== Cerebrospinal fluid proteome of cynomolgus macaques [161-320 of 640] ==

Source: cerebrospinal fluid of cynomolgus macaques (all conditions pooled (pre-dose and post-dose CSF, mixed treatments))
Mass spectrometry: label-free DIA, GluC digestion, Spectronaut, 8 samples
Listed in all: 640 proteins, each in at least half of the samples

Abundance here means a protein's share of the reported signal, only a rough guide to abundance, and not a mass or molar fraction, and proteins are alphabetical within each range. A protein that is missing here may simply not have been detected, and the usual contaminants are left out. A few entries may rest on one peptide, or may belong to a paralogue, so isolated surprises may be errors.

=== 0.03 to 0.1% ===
ACYP1 (acylphosphatase-1 isoform X1)
AGRN (agrin isoform X1)
ALCAM (CD166 antigen)
ALDOC (Fructose-bisphosphate aldolase C)
APOA4 (apolipoprotein A-IV)
ATP6AP2 (renin receptor precursor)
CACNA2D1 (voltage-dependent calcium channel subunit)
CD5L (CD5 antigen-like)
CDH13 (cadherin-13 isoform X3)
CDK7 (cyclin-dependent kinase 7 isoform X1)
CLSTN3 (calsyntenin-3)
COMP (cartilage oligomeric matrix protein)
CPE (Carboxypeptidase E)
CTBS (di-N-acetylchitobiase precursor)
CUTA (protein CutA isoform X2)
DPP7 (dipeptidyl peptidase 2 isoform X1)
ENO1 (Alpha-enolase)
FBN1 (fibrillin-1 isoform X1)
FRZB (secreted frizzled-related protein 3)
GPR37 (prosaposin receptor GPR37)
HSPG2 (basement membrane-specific heparan sulfate proteoglycan)
ICOSLG (ICOS ligand isoform X1)
IGFBP3 (insulin-like growth factor-binding protein 3)
IGFBP4 (insulin-like growth factor-binding protein 4)
ITIH5 (inter-alpha-trypsin inhibitor heavy chain H5)
KNG1 (kininogen-1)
LAMP2 (lysosome-associated membrane glycoprotein 2 isoform X1)
LDHB (L-lactate dehydrogenase B chain)
LOC101867429 (uncharacterized protein LOC101867429 precursor)
LOC102124737 (putative V-set and immunoglobulin domain-containing-like)
LOC107126444 (neuroendocrine secretory protein 55)
MAN1A1 (mannosyl-oligosaccharide 1,2-alpha-mannosidase IA)
MCAM (cell surface glycoprotein MUC18)
MDH1 (malate dehydrogenase, cytoplasmic)
MEGF10 (multiple epidermal growth factor-like domains protein 10)
MUC1 (mucin-1 isoform X3)
MYL6B (myosin light chain 6B isoform X1)
NCAN (neurocan core protein isoform X1)
NEGR1 (neuronal growth regulator 1 isoform X1)
NELL2 (protein kinase C-binding protein NELL2 isoform X1)
NOV (protein NOV homolog)
NTM (neurotrimin isoform X1)
OLFML3 (olfactomedin-like protein 3 precursor)
PAM (peptidyl-glycine alpha-amidating monooxygenase isoform)
PIK3IP1 (phosphoinositide-3-kinase-interacting protein 1 isoform)
PKM (pyruvate kinase PKM isoform X4)
PTBP1 (polypyrimidine tract-binding protein 1 isoform X1)
PTPRN2 (receptor-type tyrosine-protein phosphatase N2 isoform X1)
PTPRZ1 (receptor-type tyrosine-protein phosphatase zeta isoform)
QSOX1 (sulfhydryl oxidase 1 isoform X1)
RGMA (Repulsive guidance molecule A)
RPL41 (60S ribosomal protein L41)
SCIN (adseverin)
SERPING1 (plasma protease C1 inhibitor)
SERPINI1 (neuroserpin)
SFN (14-3-3 protein sigma)
SNX30 (sorting nexin-30 isoform X2)
SNX33 (sorting nexin-33)
SORCS3 (VPS10 domain-containing receptor SorCS3)
SPON1 (spondin-1)
TMEM132A (transmembrane protein 132A isoform X2)
TMSB4X (thymosin beta-4)

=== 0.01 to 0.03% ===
ADAM22 (disintegrin and metalloproteinase domain-containing)
ADGRL1 (adhesion G protein-coupled receptor L1 isoform X6)
AEBP1 (adipocyte enhancer-binding protein 1 isoform X1)
AMBP (protein AMBP)
APOA2 (Apolipoprotein A-II)
ASAH1 (acid ceramidase precursor)
ASPH (aspartyl/asparaginyl beta-hydroxylase isoform X7)
BTD (biotinidase isoform X1)
C20H16orf89 (UPF0764 protein C16orf89 homolog)
C8A (complement component C8 alpha chain)
CADM2 (cell adhesion molecule 2 isoform X1)
CADM4 (cell adhesion molecule 4, partial)
CALB1 (calbindin)
CALM1 (calmodulin)
CBLN1 (cerebellin-1)
CD300LG (CMRF35-like molecule 9 isoform X3)
CDH15 (cadherin-15)
CFI (complement factor I precursor)
CFP (properdin)
CNTFR (ciliary neurotrophic factor receptor subunit alpha)
COTL1 (coactosin-like protein)
CPQ (carboxypeptidase Q isoform X1)
CST6 (cystatin-M)
CTSD (cathepsin D precursor)
CTSL (cathepsin L1)
CXCL16 (C-X-C motif chemokine 16)
DNER (delta and Notch-like epidermal growth factor-related)
ECM2 (extracellular matrix protein 2 isoform X1)
ENO2 (gamma-enolase)
EPHA5 (ephrin type-A receptor 5 isoform X1)
F5 (coagulation factor V)
FAM19A1 (protein FAM19A1 precursor)
FGFR1 (fibroblast growth factor receptor 1 isoform X5)
FGFR2 (fibroblast growth factor receptor 2 isoform X1)
GAPDH (glyceraldehyde-3-phosphate dehydrogenase)
GDF11 (growth/differentiation factor 11)
HEXB (beta-hexosaminidase subunit beta)
IMPAD1 (inositol monophosphatase 3)
ITIH1 (inter-alpha-trypsin inhibitor heavy chain H1)
ITIH4 (inter-alpha-trypsin inhibitor heavy chain H4 isoform X1)
LAMB1 (laminin subunit beta-1 isoform X2)
LGALS1 (galectin-1)
LMAN1 (protein ERGIC-53 isoform X1)
LOC102116355 (cystatin-SA)
LOC102122694 (epididymal-specific lipocalin-9)
LOC102127542 (LOW QUALITY PROTEIN: actin-like)
LOC102134315 (cystatin-SA)
LOC102134603 (complement factor H-related protein 2 isoform X1)
LOC102137003 (ubiquinol-cytochrome-c reductase complex assembly factor)
LOC102140322 (membrane primary amine oxidase isoform X1)
LOC102141707 (lithostathine-1-alpha)
LOXL1 (LOW QUALITY PROTEIN: lysyl oxidase homolog 1)
LTBP4 (latent-transforming growth factor beta-binding protein 4)
MAN2A2 (alpha-mannosidase 2x isoform X1)
MFAP2 (microfibrillar-associated protein 2 isoform X1)
MGP (matrix Gla protein)
MYOC (myocilin)
NCAM2 (neural cell adhesion molecule 2 isoform X1)
NEO1 (neogenin)
NFASC (neurofascin isoform X4)
NPDC1 (neural proliferation differentiation and control protein 1)
NPTX2 (neuronal pentraxin-2)
NRXN1 (neurexin-1-beta isoform X1)
NRXN2 (neurexin-2-beta isoform X1)
NRXN3 (neurexin 3 isoform X13)
NTRK2 (BDNF/NT-3 growth factors receptor isoform X1)
PAPLN (papilin isoform X1)
PCSK1 (neuroendocrine convertase 1 isoform X1)
PEBP4 (phosphatidylethanolamine-binding protein 4 isoform X2)
PGAM1 (phosphoglycerate mutase 1)
PLXDC1 (plexin domain-containing protein 1 isoform X1)
PPIB (peptidyl-prolyl cis-trans isomerase B)
PRKCSH (glucosidase 2 subunit beta isoform X1)
PRRT3 (proline-rich transmembrane protein 3 isoform X1)
RETN (resistin)
RNASET2 (ribonuclease T2 precursor)
SCN3B (Sodium channel regulatory subunit beta-3)
SDF4 (45 kDa calcium-binding protein isoform X2)
SERPINA5 (plasma serine protease inhibitor isoform X1)
SERPINF2 (alpha-2-antiplasmin isoform X1)
SEZ6L (seizure 6-like protein isoform X3)
SEZ6L2 (seizure 6-like protein 2 isoform X1)
SGCE (Epsilon-sarcoglycan)
SIRPA (tyrosine-protein phosphatase non-receptor type substrate)
SLC38A10 (putative sodium-coupled neutral amino acid transporter)
SORT1 (sortilin isoform X1)
SPOCK2 (testican-2)
TGFBI (transforming growth factor-beta-induced protein ig-h3)
TGOLN2 (trans-Golgi network integral membrane protein 2 isoform)
THBS2 (thrombospondin-2)
TMEM55A (type 2 phosphatidylinositol 4,5-bisphosphate)
TNFRSF21 (tumor necrosis factor receptor superfamily member 21)
TNR (tenascin-R isoform X1)
TREM2 (triggering receptor expressed on myeloid cells 2 isoform)
USP37 (ubiquitin carboxyl-terminal hydrolase 37 isoform X1)
VASN (vasorin)
VSTM2A (V-set and transmembrane domain-containing protein 2A)
VSTM2B (V-set and transmembrane domain-containing protein 2B)